## FAIM – Fas apoptotic inhibitory molecule 1, Bos taurus

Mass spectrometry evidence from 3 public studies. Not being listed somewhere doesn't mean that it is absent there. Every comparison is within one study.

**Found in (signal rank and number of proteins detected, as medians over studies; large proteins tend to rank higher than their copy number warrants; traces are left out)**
vitreous humor — no. 640 of 1200 (1 study)
anterior pituitary — no. 2600 of 3800 (1 study)
arcuate nucleus — no. 2900 of 4300 (1 study)